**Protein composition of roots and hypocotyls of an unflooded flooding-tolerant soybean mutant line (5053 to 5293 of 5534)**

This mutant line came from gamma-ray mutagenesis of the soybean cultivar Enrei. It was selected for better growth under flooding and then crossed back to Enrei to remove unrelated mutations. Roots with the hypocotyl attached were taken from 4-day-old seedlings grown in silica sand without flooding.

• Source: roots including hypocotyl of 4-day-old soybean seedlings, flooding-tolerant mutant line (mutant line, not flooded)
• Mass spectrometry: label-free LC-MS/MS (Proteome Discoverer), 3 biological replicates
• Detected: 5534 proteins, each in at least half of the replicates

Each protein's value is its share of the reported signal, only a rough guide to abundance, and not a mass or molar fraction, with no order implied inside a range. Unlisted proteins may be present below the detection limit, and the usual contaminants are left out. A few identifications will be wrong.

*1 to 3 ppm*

| symbol | name |
| --- | --- |
| A0A024BT07 | Acyl-[acyl-carrier-protein] desaturase |
| C6SZ34 | DUF1068 domain-containing protein |
| C6T0P2 | Trafficking protein particle complex subunit |
| C6T1I1 | Inorganic diphosphatase |
| C6T319 | DUF2012 domain-containing protein |
| C6T851 | GPN-loop GTPase |
| C6T9X1 | Protein phosphatase 1 regulatory subunit pprA |
| C6TB96 | Uncharacterized protein |
| C6TD59 | ABC transporter domain-containing protein |
| C6TEQ7 | Lipase_GDSL domain-containing protein |
| C6TGG0 | Dolichyl-diphosphooligosaccharide--protein glycosyltransferase subunit 3B |
| C6TH97 | NTP_transferase domain-containing protein |
| C6THJ2 | RRM domain-containing protein |
| C6TJ98 | Apyrase |
| C6TNB8 | Fe2OG dioxygenase domain-containing protein |
| DFR2 | Dihydroflavonol 4-reducatase 2 |
| GLYMA_01G081900 | Dihydrolipoamide acetyltransferase component of pyruvate dehydrogenase complex |
| GLYMA_01G106600 | Peptidylprolyl isomerase |
| GLYMA_01G159000 | Rab proteins geranylgeranyltransferase component |
| GLYMA_01G208600 | Agenet domain-containing protein |
| GLYMA_01G212000 | CAF17 C-terminal domain-containing protein |
| GLYMA_01G223200 | non-specific serine/threonine protein kinase |
| GLYMA_02G109400 | Endosulphine |
| GLYMA_03G151500 | Glutathione peroxidase |
| GLYMA_05G141300 | (S)-2-hydroxy-acid oxidase |
| GLYMA_05G153200 | Chalcone synthase |
| GLYMA_07G205900 | HotDog ACOT-type domain-containing protein |
| GLYMA_08G011400 | ThiF domain-containing protein |
| GLYMA_08G025900 | ER-binding immunoglobulin protein BIP2 |
| GLYMA_08G230600 | BURP domain-containing protein |
| GLYMA_08G264900 | non-specific serine/threonine protein kinase |
| GLYMA_09G203500 | Phosphoenolpyruvate carboxykinase (ATP) |
| GLYMA_09G278600 | VHS domain-containing protein |
| GLYMA_10G120900 | Ubiquitinyl hydrolase 1 |
| GLYMA_10G123100 | AMMECR1 domain-containing protein |
| GLYMA_11G061000 | SHNi-TPR domain-containing protein |
| GLYMA_11G149900 | Ataxin-2 C-terminal domain-containing protein |
| GLYMA_11G165000 | Transcription initiation factor TFIID subunit 15b |
| GLYMA_13G176000 | SHSP domain-containing protein |
| GLYMA_13G232600 | Nudix hydrolase domain-containing protein |
| GLYMA_14G218800 | Phosphotransferase |
| GLYMA_15G083300 | TOG domain-containing protein |
| GLYMA_15G170900 | Uncharacterized protein |
| GLYMA_17G015400 | Cytochrome P450 77A3 |
| GLYMA_17G098000 | UBC core domain-containing protein |
| GLYMA_17G250400 | tRNA 4-demethylwyosine synthase (AdoMet-dependent) |
| GLYMA_18G129200 | Phospholipid-transporting ATPase |
| GLYMA_19G126000 | Uncharacterized protein |
| GLYMA_19G144700 | Uncharacterized protein |
| GLYMA_19G245900 | Amine oxidase domain-containing protein |
| GLYMA_20G015100 | Carboxypeptidase |
| GmATG8i | Autophagy-related protein |
| GmIF7GT1 | Isoflavone 7-O-glucosyltransferase 1 |
| GSTU33 | Tau class glutathione S-transferase |
| HAL3A | Phosphopantothenoylcysteine decarboxylase HAL3a |
| HOP1 | Hsp70-Hsp90 organizing protein 1 |
| LOC100301884 | Starch synthase IIa-2 |
| LOC100305558 | Peptide-methionine (R)-S-oxide reductase |
| LOC100306082 | ALOG domain-containing protein |
| LOC100306133 | Lipocln_cytosolic_FA-bd_dom domain-containing protein |
| LOC100306198 | SWIB domain-containing protein |
| LOC100499765 | Protein RER1 |
| LOC100500062 | Calcyclin-binding protein |
| LOC100500093 | 40S ribosomal protein S12 |
| LOC100500273 | HD domain-containing protein |
| LOC100527089 | UBC core domain-containing protein |
| LOC100527260 | Uncharacterized protein |
| LOC100527890 | PH domain-containing protein |
| LOC100775279 | HTH La-type RNA-binding domain-containing protein |
| LOC100775573 | Vacuolar protein sorting-associated protein 35 |
| LOC100775670 | CS domain-containing protein |
| LOC100775898 | Pectinesterase |
| LOC100775942 | Fe2OG dioxygenase domain-containing protein |
| LOC100775958 | Exocyst subunit Exo70 family protein |
| LOC100776293 | Chorismate synthase |
| LOC100776344 | RRM domain-containing protein |
| LOC100777451 | WD repeat-containing protein 55 |
| LOC100777852 | C2 domain-containing protein |
| LOC100777998 | Potassium transporter |
| LOC100778173 | non-specific serine/threonine protein kinase |
| LOC100778458 | AUGMIN subunit 7 |
| LOC100778935 | Uncharacterized protein |
| LOC100779218 | UBA domain-containing protein |
| LOC100779773 | Transcription initiation factor IIE subunit alpha |
| LOC100780421 | Uncharacterized protein |
| LOC100780452 | Arf-GAP domain-containing protein |
| LOC100780671 | ADP/ATP translocase |
| LOC100780877 | MHD1 domain-containing protein |
| LOC100780902 | BSD domain-containing protein |
| LOC100781114 | Brix domain-containing protein |
| LOC100781455 | Protein kinase domain-containing protein |
| LOC100781757 | WPP domain-interacting protein |
| LOC100781939 | FYVE-type domain-containing protein |
| LOC100782310 | TPR_REGION domain-containing protein |
| LOC100782481 | PH domain-containing protein |
| LOC100782491 | LsmAD domain-containing protein |
| LOC100782539 | Methyltransferase |
| LOC100783191 | Tr-type G domain-containing protein |
| LOC100783340 | COP9 signalosome complex subunit 3 |
| LOC100783681 | Cell morphogenesis protein N-terminal domain-containing protein |
| LOC100783705 | Alpha-galactosidase |
| LOC100783736 | Acyl-activating enzyme 5, peroxisomal |
| LOC100783833 | SEC7 domain-containing protein |
| LOC100784152 | Peroxin-14 |
| LOC100784483 | AAA domain-containing protein |
| LOC100784514 | BEACH domain-containing protein |
| LOC100784916 | Transcription elongation factor SPT5 |
| LOC100785229 | Long-chain-fatty-acid--CoA ligase |
| LOC100785289 | RING-type domain-containing protein |
| LOC100785537 | Nitronate monooxygenase domain-containing protein |
| LOC100785689 | CBS domain-containing protein |
| LOC100786274 | O-fucosyltransferase family protein |
| LOC100786749 | Abscisic acid receptor PYR1 |
| LOC100786835 | DM2 domain-containing protein |
| LOC100787806 | Membrane insertase YidC/Oxa/ALB C-terminal domain-containing protein |
| LOC100787899 | Histone H2A |
| LOC100788118 | Plant intracellular Ras-group-related LRR protein 6 |
| LOC100788524 | TPX2 domain-containing protein |
| LOC100789022 | PCI domain-containing protein |
| LOC100789047 | Mechanosensitive ion channel MscS domain-containing protein |
| LOC100789252 | Uncharacterized protein |
| LOC100789497 | 5'-3' exoribonuclease |
| LOC100789659 | t-SNARE coiled-coil homology domain-containing protein |
| LOC100789910 | Arf-GAP domain-containing protein |
| LOC100790741 | Putative rRNA methyltransferase |
| LOC100790851 | ELYS domain-containing protein |
| LOC100791062 | Ras-related protein Rab11A |
| LOC100792283 | Uncharacterized protein |
| LOC100792650 | Glutaredoxin domain-containing protein |
| LOC100792691 | Calcium-transporting ATPase |
| LOC100792819 | Pectin acetylesterase |
| LOC100792837 | Importin N-terminal domain-containing protein |
| LOC100793395 | Methyltransferase PMT26 |
| LOC100793480 | PCI domain-containing protein |
| LOC100794098 | AAA domain-containing protein |
| LOC100794117 | Uncharacterized protein |
| LOC100794772 | Epimerase domain-containing protein |
| LOC100794816 | Fe2OG dioxygenase domain-containing protein |
| LOC100795939 | GRIP domain-containing protein |
| LOC100796079 | zinc_ribbon_10 domain-containing protein |
| LOC100796096 | Glycosyltransferase |
| LOC100796340 | Protease Do-like PDZ domain-containing protein |
| LOC100796830 | AT-hook motif nuclear-localized protein |
| LOC100797239 | MINDY_DUB domain-containing protein |
| LOC100797376 | Transmembrane protein |
| LOC100797544 | Lectin_legB domain-containing protein |
| LOC100797921 | Tudor domain-containing protein |
| LOC100798233 | Non-specific serine/threonine protein kinase |
| LOC100798275 | Prolycopene isomerase |
| LOC100798486 | Aldo_ket_red domain-containing protein |
| LOC100798553 | Methyltransferase PMT26 |
| LOC100798835 | AAA domain-containing protein |
| LOC100799195 | Fe2OG dioxygenase domain-containing protein |
| LOC100799260 | Protein kinase domain-containing protein |
| LOC100799406 | ENTH domain-containing protein |
| LOC100799669 | Protein DGS1, mitochondrial |
| LOC100799878 | RING-type E3 ubiquitin transferase |
| LOC100799939 | FAM91 C-terminal domain-containing protein |
| LOC100799942 | C3HC-type domain-containing protein |
| LOC100800020 | RNA helicase |
| LOC100800133 | LisH domain-containing protein |
| LOC100800388 | Methyltransferase |
| LOC100800903 | RRM domain-containing protein |
| LOC100801044 | Translation initiation factor eIF2B subunit beta |
| LOC100801248 | GYF_2 domain-containing protein |
| LOC100801546 | Histidine kinase |
| LOC100801779 | Glycosyltransferase 2-like domain-containing protein |
| LOC100801817 | Auxin-binding protein T85 |
| LOC100801933 | Pentacotripeptide-repeat region of PRORP domain-containing protein |
| LOC100802477 | Heparanase-like protein 3 |
| LOC100802570 | Uncharacterized protein |
| LOC100802586 | tRNA pseudouridine synthase |
| LOC100803184 | Stress up-regulated Nod 19 protein |
| LOC100803377 | non-specific serine/threonine protein kinase |
| LOC100803466 | Uncharacterized protein |
| LOC100803633 | caffeate O-methyltransferase |
| LOC100804273 | PRA1 family protein |
| LOC100804325 | Cytoplasmic tRNA 2-thiolation protein 2 |
| LOC100804350 | Peroxidase |
| LOC100804468 | Uncharacterized protein |
| LOC100804567 | HTH cro/C1-type domain-containing protein |
| LOC100805179 | Peptidase S54 rhomboid domain-containing protein |
| LOC100805357 | Mannan endo-1,4-beta-mannosidase |
| LOC100805551 | Glycosyltransferase STELLO1 |
| LOC100806071 | Microtubule-associated protein MAP65-1a |
| LOC100806111 | PPR_long domain-containing protein |
| LOC100806631 | Exostosin domain-containing protein |
| LOC100806690 | KOG2701 domain-containing protein |
| LOC100808271 | Uncharacterized protein |
| LOC100808294 | Root cap |
| LOC100808312 | Spindle assembly checkpoint component MAD1 |
| LOC100808811 | DFP domain-containing protein |
| LOC100808855 | RCC1-like domain-containing protein |
| LOC100809432 | Leucine zipper-EF-hand-containing transmembrane protein 1 |
| LOC100809674 | Sucrose synthase |
| LOC100810042 | Clp ATPase C-terminal domain-containing protein |
| LOC100810101 | Uncharacterized protein |
| LOC100810706 | Aha1_N domain-containing protein |
| LOC100811250 | RING-type E3 ubiquitin transferase |
| LOC100811413 | Serine/threonine-protein phosphatase |
| LOC100811438 | Serine/threonine protein phosphatase 2A regulatory subunit |
| LOC100811767 | Calcineurin B-like protein |
| LOC100811802 | PKS_ER domain-containing protein |
| LOC100811857 | MFS domain-containing protein |
| LOC100811998 | Protein RETICULATA-RELATED 4, chloroplastic |
| LOC100812276 | Uncharacterized protein |
| LOC100814188 | Protein kinase domain-containing protein |
| LOC100814320 | Agenet domain-containing protein |
| LOC100814352 | WBb225L1.10 protein |
| LOC100814435 | Alkaline phytoceramidase |
| LOC100814810 | Fe2OG dioxygenase domain-containing protein |
| LOC100814855 | Pescadillo homolog |
| LOC100815252 | DIS3-like exonuclease 2 |
| LOC100815429 | Protein GPR107 |
| LOC100815887 | 3-ketoacyl-CoA synthase |
| LOC100816435 | THO1-MOS11 C-terminal domain-containing protein |
| LOC100816692 | Tudor domain-containing protein |
| LOC100817096 | Component of oligomeric Golgi complex 2 |
| LOC100817413 | THO complex subunit 2 |
| LOC100817746 | Ribosomal_L18_c domain-containing protein |
| LOC100818074 | Agenet domain-containing protein |
| LOC100818299 | C3HC-type domain-containing protein |
| LOC100818464 | At4g15545-like C-terminal domain-containing protein |
| LOC100818714 | ABC-type xenobiotic transporter |
| LOC100818957 | MFS domain-containing protein |
| LOC100819102 | Protein kinase domain-containing protein |
| LOC100819415 | K Homology domain-containing protein |
| LOC100819953 | Transcription initiation factor TFIID subunit 15b |
| LOC100820008 | ATP-dependent Clp protease proteolytic subunit |
| LOC100820015 | (1->3)-beta-glucan endohydrolase |
| LOC100820482 | Condensin complex subunit 1 |
| LOC100820548 | Small ribosomal subunit protein bS18c |
| LOC100820623 | Methyltransferase |
| LOC102659434 | Fe2OG dioxygenase domain-containing protein |
| LOC102666514 | SHSP domain-containing protein |
| MIPS3 | Inositol-3-phosphate synthase |
| pGmPM18 | 35 kDa seed maturation protein |
| PM39 | Low-temperature-induced 65 kDa protein |
| PPC1 | Phosphoenolpyruvate carboxylase |
| Q9AV94 | Uncharacterized protein |
| SNAP14 | Uncharacterized protein |